# Lin7c Protein lin-7 homolog C, Mus musculus [O88952] (entries 1 to 174 of 348)

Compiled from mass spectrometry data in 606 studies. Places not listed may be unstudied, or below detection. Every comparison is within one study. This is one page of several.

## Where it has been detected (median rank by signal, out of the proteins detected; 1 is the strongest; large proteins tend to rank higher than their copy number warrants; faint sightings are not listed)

* cone photoreceptors  no. 110 of 1100 (1 study)
* large intestine  no. 350 of 7300 (1 study)
* cerebral microvessels  no. 240 of 2300 (1 study)
* kidney glomerulus  no. 460 of 8800 (1 study)
* gonadal adipose tissue  no. 500 of 6400 (1 study)
* intestinal crypts  no. 400 of 4100 (1 study)
* hepatoma cells  no. 650 of 8600 (1 study)
* cortico-hippocampal neurons  no. 450 of 3800 (1 study)
* pluripotent stem cells  no. 620 of 7000 (1 study)
* small cell lung cancer cells  no. 600 of 5700 (1 study)
* glomerulus  no. 580 of 4200 (5 studies, 330 to 1600)
* circle of Willis  no. 590 of 4000 (1 study)
* dentate gyrus granule cell layer  no. 580 of 3700 (1 study)
* neural retina  no. 810 of 6200 (2 studies, 610 to 1000)
* cerebellum  no. 760 of 4500 (10 studies, middle half 610 to 1100)
* inhibitory forebrain neurons  no. 720 of 3800 (1 study)
* splenic red pulp macrophages  no. 940 of 6400 (1 study)
* hypothalamus  no. 740 of 3900 (9 studies, middle half 630 to 890)
* sciatic nerve  no. 950 of 6400 (5 studies, 290 to 1800)
* embryonic cerebral cortex  no. 940 of 6200 (2 studies, 840 to 1000)
* pancreatic cancer cells  no. 1000 of 7100 (1 study)
* hippocampal CA pyramidal cell layer  no. 750 of 3800 (1 study)
* glomeruli  no. 1300 of 9700 (1 study)
* small intestine  no. 990 of 6000 (2 studies, 220 to 1800)
* striatum  no. 1000 of 5700 (7 studies, 890 to 2300)
* cecum  no. 870 of 4200 (1 study)
* retina  no. 910 of 4500 (12 studies, middle half 630 to 1300)
* stomach  no. 1200 of 7700 (3 studies, 540 to 1500)
* neural progenitor cells  no. 970 of 4600 (2 studies, 950 to 990)
* pancreatic epithelial cells  no. 1100 of 5400 (1 study)
* GT1-7 cells  no. 880 of 3700 (1 study)
* astrocytes  no. 1200 of 6800 (2 studies, 450 to 2000)
* femur  no. 910 of 3700 (2 studies, 320 to 1500)
* kidney  no. 1100 of 5100 (23 studies, middle half 960 to 1500)
* renal proximal tubule cells  no. 690 of 2000 (1 study)
* iKras PDAC cells  no. 1100 of 5100 (1 study)
* cortex  no. 1000 of 4200 (3 studies, 510 to 1700)
* hippocampal neurons  no. 1300 of 7300 (2 studies, 670 to 2000)
* olfactory bulb  no. 940 of 3600 (3 studies, 500 to 1700)
* frontal cortex  no. 1200 of 5400 (2 studies, 1100 to 1200)
* cochlea  no. 570 of 1300 (1 study)
* lung  no. 1100 of 5000 (20 studies, middle half 740 to 1500)
* hippocampus  no. 1100 of 4200 (37 studies, middle half 780 to 1700)
* neocortex  no. 1200 of 5100 (1 study)
* rod photoreceptors  no. 540 of 1100 (1 study)
* intestine  no. 1400 of 7600 (3 studies, 570 to 2000)
* lung adenocarcinoma cells  no. 1300 of 5500 (1 study)
* intestinal epithelial cells  no. 1400 of 7300 (1 study)
* brain  no. 1200 of 4700 (40 studies, middle half 810 to 1900)
* mIMCD-3 cells  no. 1200 of 5100 (2 studies, 640 to 1800)
* dorsal root ganglion  no. 1600 of 7900 (3 studies, 1100 to 1900)
* right atrium  no. 1300 of 5500 (2 studies, 1000 to 1600)
* kidney medullary cells  no. 1100 of 4200 (1 study)
* left atrium  no. 1300 of 5300 (2 studies, 1100 to 1500)
* AML12 cells  no. 1100 of 4100 (3 studies, 620 to 1400)
* mesangial cells  no. 1100 of 3500 (1 study)
* cortical cultures  no. 1200 of 4200 (1 study)
* 3T3-L1 adipocytes  no. 980 of 3000 (1 study)
* dentate gyrus  no. 1300 of 4700 (1 study)
* small intestine epithelium  no. 1200 of 4200 (2 studies, 760 to 1600)
* Paneth cells (Mus musculus with Salmonella enterica)  no. 1300 of 4600 (1 study)
* colon epithelium (Mus musculus with Citrobacter rodentium)  no. 1500 of 6300 (1 study)
* MIN6 cells  no. 1500 of 5600 (2 studies, 1400 to 1600)
* Neuro-2a cells  no. 1400 of 5200 (4 studies, 840 to 4200)
* blood progenitor cells  no. 1800 of 8300 (1 study)
* bone marrow  no. 1600 of 6200 (3 studies, 950 to 3200)
* colon (Mus musculus with Citrobacter rodentium)  no. 1400 of 4700 (1 study)
* Purkinje cells  no. 1000 of 2600 (1 study)
* cortical neurons  no. 1500 of 5200 (8 studies, middle half 880 to 2000)
* BMA3.1A7 cells  no. 1500 of 5500 (1 study)
* cortical cultures (Mus musculus with Human alphaherpesvirus 1)  no. 1300 of 4100 (1 study)
* brainstem  no. 1400 of 5000 (2 studies, 1300 to 1600)
* ileum  no. 1300 of 3800 (2 studies, 430 to 2100)
* spinal cord  no. 1200 of 3400 (4 studies, 810 to 1500)
* right ventricle  no. 1500 of 4900 (3 studies, 1300 to 1600)
* cultured microglia  no. 1800 of 7000 (1 study)
* embryonic fibroblasts  no. 1600 of 5500 (25 studies, middle half 1300 to 2300)
* Paneth cells  no. 1400 of 4600 (1 study)
* brown adipose tissue  no. 1400 of 4700 (7 studies, 1100 to 3000)
* lung tumor  no. 1500 of 5000 (2 studies)
* pancreas  no. 1800 of 7400 (2 studies, 1700 to 1900)
* head  no. 1600 of 5800 (1 study)
* CGR8 cells  no. 1700 of 6000 (1 study)
* subcutaneous white adipose tissue  no. 1700 of 5900 (2 studies, 540 to 2800)
* paw skin  no. 1800 of 6900 (2 studies, 1800 to 1900)
* fibroblasts  no. 1800 of 6400 (2 studies, 1500 to 2000)
* brain endothelial cells  no. 1400 of 4300 (5 studies, 1100 to 2000)
* ovary  no. 1800 of 6900 (2 studies, 1400 to 2300)
* peritoneal macrophages  no. 1900 of 6800 (1 study)
* pelvis  no. 1800 of 6100 (1 study)
* pericytes  no. 1600 of 5000 (1 study)
* peripheral nerve  no. 1200 of 2900 (1 study)
* thoracic aorta  no. 2000 of 7900 (1 study)
* trachea  no. 770 of 1100 (1 study)
* spleen  no. 2000 of 7500 (9 studies, middle half 1800 to 2500)
* LM3 cells  no. 1800 of 5800 (1 study)
* left ventricle  no. 1600 of 4900 (4 studies, 1500 to 1700)
* submandibular gland  no. 1400 of 3900 (1 study)
* C2C12 myotubes  no. 1400 of 3700 (4 studies, 890 to 2100)
* spermatocytes  no. 2000 of 7000 (1 study)
* sublingual gland  no. 1500 of 3900 (1 study)
* gastrocnemius muscle  no. 1400 of 3400 (5 studies, 700 to 2300)
* pancreatic cancer organoids  no. 1700 of 5100 (1 study)
* cardiac outflow tract  no. 1900 of 6200 (1 study)
* lens fiber cells  no. 1100 of 2300 (1 study)
* distal colon  no. 1800 of 6000 (1 study)
* aorta  no. 1600 of 4400 (3 studies, 570 to 1900)
* cancer-associated fibroblasts  no. 1800 of 5500 (1 study)
* visceral adipose tissue  no. 1900 of 6300 (2 studies, 1100 to 2800)
* cecal submucosal edema  no. 1100 of 2100 (1 study)
* forebrain excitatory neurons  no. 1700 of 4700 (1 study)
* muscle-tendon junction  no. 1400 of 3400 (1 study)
* cerebral cortex  no. 1700 of 5000 (13 studies, middle half 1400 to 3000)
* embryonic stem cells  no. 1700 of 5000 (23 studies, middle half 1300 to 2000)
* kidney cortex  no. 1000 of 1800 (1 study)
* forearm bone  no. 2000 of 6400 (1 study)
* MH22a cells  no. 1900 of 6300 (1 study)
* posterior presomitic mesoderm  no. 2100 of 7400 (1 study)
* proximal colon  no. 1900 of 5900 (1 study)
* mammary tumor cells  no. 1300 of 2800 (2 studies, 1200 to 1400)
* gonadal white adipocytes  no. 2200 of 7600 (1 study)
* tendon  no. 1300 of 3000 (2 studies, 1100 to 1500)
* ventral tegmental area  no. 1400 of 3200 (1 study)
* thalamus  no. 2300 of 8800 (1 study)
* somites  no. 2200 of 7500 (1 study)
* retinal progenitor cells  no. 1700 of 4700 (1 study)
* jejunum  no. 1800 of 5400 (3 studies, 1600 to 1900)
* microglia  no. 1900 of 5600 (8 studies, middle half 1800 to 2000)
* colon epithelial cells  no. 1900 of 5800 (4 studies, 1400 to 4500)
* immortalized bone marrow-derived macrophages  no. 1700 of 4400 (5 studies, 1100 to 2000)
* colonic mucus  no. 1000 of 1500 (1 study)
* hippocampal graft (Homo sapiens with Mus musculus)  no. 2200 of 7600 (1 study)
* intestinal organoids  no. 1700 of 4600 (3 studies, 1500 to 3100)
* RAW264.7 cells  no. 1800 of 5100 (4 studies, 1600 to 2400)
* motor cortex  no. 1200 of 2100 (1 study)
* heart  no. 1700 of 4400 (23 studies, middle half 1400 to 2000)
* Hepa 1-6 cells  no. 2100 of 6100 (2 studies, 1700 to 2400)
* colon  no. 1700 of 4400 (8 studies, middle half 1400 to 2000)
* MEF cells  no. 1900 of 5100 (1 study)
* IMG microglial cells  no. 2300 of 7700 (2 studies, 2200 to 2500)
* adipose tissue  no. 2100 of 6500 (1 study)
* heart left ventricle  no. 1800 of 4600 (2 studies, 1400 to 2200)
* skeletal muscle  no. 1600 of 3700 (8 studies, middle half 1200 to 2000)
* Pfa1 embryonic fibroblasts  no. 1400 of 2800 (1 study)
* mast cells  no. 2200 of 6600 (1 study)
* anterior presomitic mesoderm  no. 2300 of 7500 (1 study)
* reprogrammed hepatocytes  no. 1700 of 3800 (1 study)
* thymus  no. 2400 of 7800 (3 studies, 2000 to 2600)
* type II pneumocytes  no. 1100 of 1600 (1 study)
* kidney tubules  no. 2100 of 6100 (2 studies, 1500 to 2700)
* MPC3 cells  no. 1400 of 2500 (1 study)
* subcutaneous adipose tissue  no. 2200 of 6200 (2 studies, 1500 to 2800)
* NCU10K cells  no. 1600 of 3600 (1 study)
* epididymal white adipose tissue  no. 1900 of 4600 (4 studies, 1300 to 2800)
* podocytes  no. 2100 of 5500 (2 studies, 490 to 3600)
* J774A.1 cells  no. 2200 of 5900 (1 study)
* bone marrow inflammatory monocytes  no. 2300 of 6700 (1 study)
* cerebrospinal fluid  no. 1400 of 2500 (2 studies, 1300 to 1500)
* tibialis anterior muscle  no. 1400 of 2300 (2 studies, 850 to 1900)
* blastocyst  no. 1900 of 4400 (3 studies, 780 to 2600)
* prostate  no. 1600 of 3100 (2 studies, 1500 to 1800)
* MutuDC cells  no. 2300 of 6400 (1 study)
* skin fibroblasts  no. 2100 of 5400 (1 study)
* neural stem cells  no. 1900 of 4000 (3 studies, 1500 to 1900)
* abscess interface (Mus musculus with Staphylococcus aureus)  no. 1400 of 2200 (1 study)
* NIH-3T3 cells  no. 2100 of 4900 (7 studies, 1200 to 2200)
* Y1 cells  no. 1800 of 3400 (1 study)
* superior mesenteric artery  no. 1500 of 2400 (1 study)
* pancreatic islets  no. 2600 of 7200 (4 studies, 1200 to 3400)
* cultured hippocampal neurons  no. 2000 of 4400 (1 study)
* embryo  no. 2300 of 5400 (2 studies, 1800 to 2700)
* TtT/GF cells  no. 1400 of 2000 (1 study)
* bone marrow-derived macrophages  no. 2400 of 6200 (7 studies, 1200 to 4600)
* liver  no. 2200 of 5200 (57 studies, middle half 1800 to 3100)